# Caenorhabditis elegans ZK1128.1 Protein arginine methyltransferase NDUFAF7 homolog, mitochondrial

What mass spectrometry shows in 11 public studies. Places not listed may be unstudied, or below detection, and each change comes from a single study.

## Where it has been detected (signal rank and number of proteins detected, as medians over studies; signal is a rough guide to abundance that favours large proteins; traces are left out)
young adult; no. 2400 of 5200 (2 studies, 2200 to 2500)
whole animal; no. 2400 of 5500 (2 studies, 2200 to 2700)
whole body; no. 2700 of 5300 (4 studies, 2300 to 3300)
L4 larva; no. 2900 of 6000 (1 study)
whole organism; no. 3100 of 5200 (2 studies, 3000 to 3100)

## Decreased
day 6 vs day 0, wild type [insoluble protein aggregates from Caenorhabditis elegans]: 1.9-fold (n=3)